# THUMPD3 – tRNA (guanine(6)-N(2))-methyltransferase THUMP3, Homo sapiens [Q9BV44] (entries 1 to 280 of 560)

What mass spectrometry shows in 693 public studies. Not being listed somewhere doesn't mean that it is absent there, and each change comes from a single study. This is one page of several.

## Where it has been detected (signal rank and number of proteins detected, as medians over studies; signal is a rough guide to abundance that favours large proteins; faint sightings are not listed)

testis	#730 of 5700 (1 study)
MDA-MB-231-LM2 cells	#750 of 5600 (1 study)
A549-hACE2 cells (Homo sapiens with Severe acute respiratory syndrome coronavirus 2)	#1000 of 6700 (1 study)
A549-hACE2 cells	#1100 of 6700 (1 study)
prostate tumor orthograft (Homo sapiens with Mus musculus)	#860 of 3000 (1 study)
RC-K8 cells	#1400 of 7800 (1 study)
LNCaP AI cells	#1400 of 6700 (1 study)
GP2d cells	#1400 of 6200 (1 study)
GSC456 glioblastoma stem cells	#1500 of 7000 (1 study)
epithelial cells	#960 of 2900 (1 study)
JHOC-5 cells	#1500 of 6900 (2 studies, 740 to 2300)
mammary xenograft tumor (Homo sapiens with Mus musculus)	#1700 of 8100 (1 study)
Flp-In 293 cells	#1700 of 7700 (1 study)
H460 cells	#1600 of 6500 (1 study)
OCI-Ly1 cells	#1700 of 7900 (1 study)
SNU-387 cells	#1600 of 6300 (2 studies, 430 to 2700)
IGROV1 cells	#1400 of 5200 (1 study)
stem cell-derived cerebral organoids	#1500 of 5600 (1 study)
lymphoma cell lines	#2000 of 9100 (1 study)
mammary epithelial and breast cancer cell lines	#1300 of 4300 (1 study)
NIH:OVCAR-3 cells	#1500 of 4900 (1 study)
ovarian clear cell carcinoma cells	#1700 of 6100 (1 study)
MOLT-4 cells	#1600 of 5600 (2 studies, 1500 to 1700)
kidney tubular epithelial cells	#2000 of 9200 (1 study)
Huh7 cells (Homo sapiens with SARS coronavirus)	#1700 of 6500 (1 study)
SK-BR-3 cells	#1600 of 5600 (1 study)
glioma stem cells	#2000 of 8500 (2 studies, 1800 to 2200)
ES-2 cells	#1500 of 4800 (1 study)
MCF7 and T47D cells	#1900 of 7400 (1 study)
MFM223 and MDA-MB-231 cells	#1800 of 6900 (1 study)
NT2-D1 cells	#1500 of 4800 (1 study)
embryoid bodies	#1900 of 7200 (1 study)
BT-549 cells	#1700 of 5900 (4 studies, 940 to 2000)
embryonic stem cells	#2100 of 8100 (4 studies, 1600 to 2700)
bone marrow stromal stem cells	#1400 of 3700 (1 study)
Burkitt lymphoma tumor	#1600 of 4900 (1 study)
MEL202 R625G-DEG cells	#2000 of 7900 (1 study)
CHME3 cells	#1400 of 3800 (1 study)
LS180 cells	#2400 of 11000 (1 study)
BT-474 cells	#1800 of 5800 (4 studies, 870 to 2700)
OVSAHO cells	#1700 of 5000 (1 study)
HCCLM3 cells	#1800 of 5800 (1 study)
hTERT RPE-1 cells	#2000 of 7100 (3 studies, 1900 to 3200)
T47D cells	#1800 of 5600 (5 studies, 720 to 2500)
KM12C cells	#2000 of 6800 (1 study)
Jurkat cells	#2000 of 6500 (15 studies, middle half 1600 to 2200)
92-1 cells	#1300 of 2900 (1 study)
WM239A cells	#2100 of 7200 (1 study)
induced pluripotent stem cells	#2200 of 7500 (16 studies, middle half 1900 to 2800)
SW1463 cells	#2300 of 8600 (1 study)
K562 cells	#2000 of 6100 (21 studies, middle half 1400 to 2400)
Hs 578T cells	#1900 of 5600 (2 studies, 940 to 2800)
A549 cells	#2000 of 6400 (23 studies, middle half 1800 to 2400)
A549 cells (Homo sapiens with Simian adenovirus Y25 with Severe acute respiratory syndrome coronavirus 2)	#2000 of 6400 (1 study)
1321N1 cells	#2600 of 11000 (1 study)
22Rv1 cells	#2000 of 6000 (5 studies, 1800 to 3400)
NCH82 cells	#1300 of 2600 (1 study)
HAP1 cells	#2100 of 7100 (11 studies, middle half 1700 to 2300)
A549 cells (Homo sapiens with Severe acute respiratory syndrome coronavirus 2)	#1700 of 4500 (3 studies, 1500 to 2100)
NCI-H1975 cells	#1900 of 5500 (2 studies)
JJN-3 cells	#2400 of 8400 (1 study)
articular chondrocytes	#2200 of 7200 (1 study)
melanoma	#2200 of 7400 (2 studies, 1800 to 2600)
renal proximal tubular epithelial cells (Homo sapiens with BK polyomavirus)	#2200 of 7500 (1 study)
OMM2.5 cells	#1500 of 3400 (1 study)
urothelial cells	#2300 of 7500 (1 study)
T24 cells	#2300 of 7700 (2 studies, 1300 to 3400)
CHP-212 cells	#1100 of 1900 (1 study)
urothelial cells (Homo sapiens with BK polyomavirus)	#2300 of 7500 (1 study)
MCF7-TR cells	#1500 of 3100 (1 study)
LM2 cells	#2300 of 7400 (1 study)
NB1 cells	#2400 of 8300 (2 studies, 2300 to 2500)
retinal pigment epithelium	#2200 of 7100 (1 study)
mesenchymal stem cells	#2300 of 7500 (1 study)
colorectal cancer organoids	#1800 of 4600 (2 studies, 1700 to 1900)
SK-OV-3 cells	#1900 of 4900 (2 studies, 1400 to 2300)
NCI-H929 cells	#2500 of 8500 (1 study)
HCT116 cells	#2000 of 5700 (29 studies, middle half 1900 to 2400)
renal proximal tubular epithelial cells	#2300 of 7500 (1 study)
SUM159PT cells	#2000 of 5600 (5 studies, 1500 to 3800)
BLM cells	#2400 of 7700 (1 study)
A549 cells (Homo sapiens with Influenza B virus)	#2000 of 5300 (1 study)
CaOV3 cells	#1900 of 5000 (1 study)
MNT-1 cells	#2100 of 5800 (2 studies, 1700 to 2500)
H9 embryonic stem cells	#1800 of 4600 (1 study)
SH-SY5Y cells	#2400 of 7300 (14 studies, middle half 2100 to 2700)
U937 cells	#2000 of 5400 (6 studies, 400 to 2600)
KM12SM cells	#2300 of 6700 (1 study)
trophectoderm-like cells	#2600 of 8600 (1 study)
H1299 cells	#2400 of 7500 (2 studies, 2300 to 2500)
iPS cells	#2400 of 7100 (2 studies, 2300 to 2500)
SaOS-2 cells	#2300 of 7000 (1 study)
myotubes	#2000 of 4800 (1 study)
SNU-C5 cells (Homo sapiens with Escherichia coli)	#2700 of 9100 (1 study)
NCI-H1568 cells	#2400 of 7200 (1 study)
MV4-11 cells	#2300 of 6300 (6 studies, 1800 to 2600)
iPSC-derived astrocytes (Homo sapiens with JC polyomavirus)	#2500 of 7600 (1 study)
U-87 MG cells	#2400 of 7400 (3 studies, 1100 to 2500)
GAMG cells	#2400 of 7000 (2 studies, 2200 to 2600)
iPSC-derived neurons	#2500 of 7500 (4 studies, 2200 to 3100)
MCF-7 cells	#2200 of 5900 (23 studies, middle half 1800 to 2500)
Hep3B2.1-7 cells	#2300 of 6600 (1 study)
U2OS cells	#2400 of 6700 (12 studies, middle half 2100 to 2700)
NALM-6 cells	#2600 of 8100 (1 study)
OE33 cells	#2100 of 5500 (1 study)
giant cell tumor of bone cells	#2400 of 7000 (1 study)
bone marrow mesenchymal stem cells	#2500 of 7100 (1 study)
HEK293 Flp-In cells	#2700 of 8400 (1 study)
IMR-90 cells	#2500 of 7500 (1 study)
Mono-Mac-6 cells	#2300 of 6000 (1 study)
SK-MEL-147 cells	#2600 of 8000 (1 study)
MelJuSo cells	#2100 of 5000 (2 studies, 1900 to 2300)
THP-1 macrophages (Homo sapiens with Vaccinia virus)	#2500 of 7200 (1 study)
SCaBER cells	#2200 of 5400 (1 study)
A549 cells (Homo sapiens with Influenza A virus)	#2500 of 7100 (4 studies, 2100 to 3800)
iPSC-derived neural cells	#2700 of 8300 (1 study)
BT-20 cells	#2300 of 6000 (2 studies, 2100 to 2600)
SNU-C5 cells	#2700 of 8000 (1 study)
SW480 cells	#2600 of 7400 (6 studies, 2000 to 4100)
colon cancer cells	#2300 of 6100 (1 study)
pancreatic cancer cells	#2500 of 7000 (2 studies, 2400 to 2700)
RKO cells	#2300 of 5900 (7 studies, 1900 to 2600)
PSN1 cells	#2800 of 8900 (1 study)
SW620 cells	#2500 of 6800 (3 studies, 2400 to 2700)
AML cells	#2400 of 6200 (2 studies, 1300 to 3400)
MO3.13 cells	#1700 of 3100 (1 study)
QBI-293 cells	#2500 of 7000 (1 study)
H441 cells	#2700 of 7700 (2 studies)
cultured adipocytes	#2400 of 6000 (1 study)
A2780 cells	#2600 of 7300 (3 studies, 1200 to 2800)
THP-1 cells	#2400 of 6100 (9 studies, middle half 2300 to 2800)
T2 cells	#2100 of 4700 (1 study)
U1 cells (Homo sapiens with Human immunodeficiency virus 1)	#2500 of 6400 (1 study)
CD8+ T cells	#1700 of 2900 (1 study)
skin organoid epidermis	#2600 of 7100 (1 study)
prostate cancer cells	#3100 of 9600 (1 study)
hepatocytes	#2200 of 5200 (2 studies, 1100 to 3400)
MM6 cells	#2400 of 5900 (1 study)
Caco-2 cells (Homo sapiens with Severe acute respiratory syndrome coronavirus 2)	#2300 of 5200 (3 studies, 1800 to 3700)
foreskin fibroblasts	#2700 of 7200 (1 study)
EA.hy926 cells	#2800 of 7900 (2 studies, 2600 to 3000)
A549-ACE2 cells (Homo sapiens with Severe acute respiratory syndrome coronavirus 2)	#2400 of 5700 (3 studies, 1600 to 2800)
HEK293T cells	#2400 of 5700 (36 studies, middle half 2000 to 3000)
SK-N-BE(2) cells	#2600 of 6800 (2 studies, 1500 to 3700)
D283 Med cells	#3100 of 9600 (1 study)
Huh7 cells	#2700 of 7500 (8 studies, middle half 2600 to 3300)
U251 cells	#2600 of 6600 (2 studies, 2500 to 2600)
HEL cells	#2300 of 5500 (1 study)
mesangial cells	#2600 of 6800 (1 study)
Ishikawa cells	#2300 of 5400 (2 studies, 2200 to 2500)
HT-1080 cells	#2600 of 6600 (4 studies, 2400 to 2800)
Huh7 cells (Homo sapiens with MERS coronavirus)	#2600 of 6900 (1 study)
KM12L4a cells	#2400 of 5600 (1 study)
cancer-associated fibroblasts	#2600 of 6700 (2 studies, 2000 to 3200)
medulloblastoma tumor	#2900 of 8300 (1 study)
LS1034 cells	#2900 of 7900 (1 study)
cultured cancer cells	#2900 of 8300 (1 study)
BE(2)-C cells	#2400 of 5400 (2 studies, 440 to 4300)
HFFF-TERT fibroblasts (Homo sapiens with human cytomegalovirus)	#2500 of 5800 (1 study)
fibroblasts (Homo sapiens with Murine respirovirus)	#2800 of 7300 (1 study)
SiHa cells (Homo sapiens with Human papillomavirus type 16)	#2000 of 3900 (1 study)
HFFF-TERT fibroblasts (Homo sapiens with Vaccinia virus)	#2700 of 6900 (2 studies, 1800 to 3600)
hematopoietic stem cells	#1900 of 3500 (1 study)
SKOV3-IP1 cells	#2600 of 6300 (1 study)
LPS141 cells	#2700 of 6600 (1 study)
HFFF-TERT fibroblasts	#2700 of 6900 (2 studies, 1800 to 3600)
osteosarcoma cells	#2700 of 7100 (1 study)
cortical organoids	#2300 of 4800 (1 study)
SK-MEL-239 cells	#2200 of 4700 (1 study)
A431 cells	#2900 of 7900 (1 study)
Huh-7 Lunet cells	#1700 of 2700 (1 study)
SK-MEL-28 cells	#3400 of 11000 (1 study)
HEK293 cells	#2700 of 6800 (37 studies, middle half 2000 to 3200)
SD-1 cells	#2500 of 5700 (1 study)
A375 cells	#2500 of 6000 (13 studies, middle half 2200 to 2900)
HaCaT cells (Homo sapiens with Human alphaherpesvirus 1)	#2500 of 5800 (1 study)
iPSC-derived cardiac cells	#2700 of 6800 (1 study)
1BR3-hTERT cells	#2800 of 7400 (1 study)
KMS-34 cells	#2300 of 4700 (1 study)
A549-ACE2 cells	#2500 of 5700 (3 studies, 1900 to 2900)
MM.1S cells	#2500 of 5900 (7 studies, 1600 to 3200)
LNCaP cells	#2600 of 6300 (5 studies, 2200 to 3800)
sperm	#2300 of 5000 (3 studies, 1800 to 2900)
RPMI-8226 cells	#2600 of 6200 (2 studies, 2500 to 2700)
MDA-MB-231 cells	#2500 of 5800 (20 studies, middle half 2100 to 2800)
TIG-3 cells	#2700 of 6700 (1 study)
LM3 cells	#2400 of 5300 (1 study)
Caco-2 cells	#2600 of 6000 (4 studies, 2200 to 3700)
cancer cell lines	#2800 of 6900 (2 studies, 1800 to 3800)
Huh1 cells	#2600 of 5900 (2 studies)
skin fibroblasts	#2400 of 5000 (4 studies, 580 to 4600)
HPAC cells	#2600 of 6100 (1 study)
MCF10A cells	#2900 of 7300 (4 studies, 1300 to 3300)
meibomian gland carcinoma cells	#2100 of 3800 (1 study)
osteoblasts	#2800 of 7100 (1 study)
Huh7 cells (Homo sapiens with Severe acute respiratory syndrome coronavirus 2)	#2600 of 5900 (2 studies, 1800 to 3300)
T cells	#2300 of 4400 (1 study)
PC-3 cells	#2800 of 6600 (8 studies, middle half 2200 to 3000)
OECM-1 cells	#2800 of 6700 (1 study)
HL-60 cells	#2600 of 5700 (3 studies, 1300 to 2900)
143B cells	#2300 of 4500 (1 study)
MAST109 cells	#3200 of 8700 (1 study)
SK-MEL-2 cells	#2800 of 6600 (1 study)
dermal microvascular endothelial cells	#2800 of 6700 (2 studies, 2500 to 3100)
Caki-1 cells	#2000 of 3400 (1 study)
Mast97 cells	#3200 of 8700 (1 study)
keratinocytes	#2300 of 4400 (2 studies)
A673 cells	#2700 of 5900 (2 studies, 1900 to 3400)
Ewing sarcoma xenograft tumors (Homo sapiens with Mus musculus)	#2600 of 5600 (1 study)
medulloblastoma	#3100 of 7700 (2 studies, 2900 to 3200)
LN-229 cells	#1900 of 2900 (1 study)
synovial membrane	#2900 of 7000 (1 study)
KURAMOCHI cells	#2500 of 5100 (1 study)
T-REx-293 cells	#3000 of 7100 (2 studies, 2700 to 3300)
SKM-1 cells	#2700 of 6000 (1 study)
RS4;11 cells	#2700 of 5800 (1 study)
bone marrow mesenchymal stromal cells	#2700 of 5800 (1 study)
neural progenitor cells	#3000 of 7300 (3 studies, 1900 to 4000)
SeAx cells	#2100 of 3500 (1 study)
iPSC-derived macrophages	#2600 of 5300 (1 study)
pancreatic tumor	#3300 of 8200 (2 studies, 2000 to 4500)
OCI-AML3 cells	#2600 of 5200 (2 studies, 2000 to 3100)
Panc-1 cells	#2900 of 6600 (5 studies, 2700 to 3800)
PL-21 cells	#2700 of 5700 (1 study)
neural stem cells	#3300 of 8400 (2 studies, 3100 to 3500)
neuroepithelial stem cells	#2100 of 3200 (1 study)
HUVEC-CS cells	#2800 of 5900 (1 study)
UM-UC-3 cells	#2600 of 5200 (1 study)
SNU-423 cells	#3000 of 6600 (1 study)
A375R cells	#2800 of 5600 (1 study)
A549-ACE2 cells (Homo sapiens with Severe acute respiratory syndrome-related coronavirus)	#2800 of 5700 (1 study)
OCI-AML2 cells	#2700 of 5200 (2 studies, 2300 to 3000)
BJ-5ta cells	#2900 of 6400 (1 study)
diffuse intrinsic pontine glioma cells	#2100 of 3300 (1 study)
NCI-H660 cells	#3600 of 9500 (1 study)
NB4 cells	#2800 of 6000 (1 study)
Ramos cells	#2700 of 5500 (4 studies, 2300 to 3200)
SK-N-SH cells (Homo sapiens with Severe acute respiratory syndrome coronavirus 2)	#2500 of 4600 (1 study)
DLD-1 cells	#3300 of 7800 (4 studies, 2700 to 3800)
MOLM-13 cells	#3200 of 7600 (2 studies, 3100 to 3300)
pluripotent stem cells	#2800 of 5600 (1 study)
Flp-In T-REx 293 cells	#3400 of 8300 (1 study)
brainstem organoids	#2000 of 3000 (1 study)
iPSC-derived midbrain progenitor cells	#3100 of 6700 (1 study)
aortic smooth muscle cells	#2700 of 5300 (1 study)
OPM-2 cells	#3400 of 8100 (1 study)
PLB-985 cells	#2900 of 5900 (1 study)
ML-2 cells	#2900 of 5800 (1 study)
OCI-AML5 cells	#2900 of 5900 (1 study)
Panc 10.05 cells	#2800 of 5500 (1 study)
NCI-H838 cells	#2100 of 3100 (1 study)
NLF cells	#2300 of 3600 (1 study)
HaCaT cells	#3500 of 8400 (3 studies, 2500 to 3500)
kidney	#3100 of 6400 (1 study)
Merkel cell carcinoma xenograft tumor (Homo sapiens with Mus musculus)	#4000 of 11000 (1 study)
SK-N-BE(2)-C cells	#2600 of 4700 (1 study)
NCI-H2030 cells	#2900 of 5600 (2 studies, 2200 to 3500)
NCI-H23 cells	#3000 of 6100 (2 studies, 1900 to 4100)
HEL92.1.7 cells	#2900 of 5800 (1 study)
Ewing sarcoma cells	#3300 of 7300 (1 study)
UPMD2 cells	#2200 of 3200 (1 study)
NCI-H1650 cells	#2200 of 3300 (1 study)
HT-29 cells	#3500 of 8300 (4 studies, 2700 to 5100)
HBEC3-KT cells	#2600 of 4600 (1 study)
T-ALL cells	#3300 of 7500 (1 study)
A549 cells (Homo sapiens with Human adenovirus C serotype 5)	#2900 of 5600 (1 study)
SIG-M5 cells	#2900 of 5800 (1 study)
iPSC-derived microglia	#3200 of 6700 (2 studies, 2000 to 4300)
cervical squamous cell carcinoma cells	#3100 of 6300 (1 study)
PNT1A cells	#2800 of 5300 (1 study)
iPSC-derived dopaminergic neurons	#3600 of 8800 (1 study)
synovial fibroblasts	#3000 of 6000 (1 study)
lung	#3600 of 8800 (3 studies, 3200 to 4600)
granulosa cells	#2800 of 5200 (2 studies, 2400 to 3200)
luminal progenitor cells	#3000 of 5800 (1 study)
VCaP cells	#3300 of 7100 (1 study)
limbal epithelial stem cells	#2500 of 4100 (1 study)
AMO-1 cells	#2500 of 3900 (2 studies, 1600 to 3300)
OV81.2 cells	#3300 of 7200 (1 study)
iPSC-derived retinal pigment epithelium	#3400 of 7600 (1 study)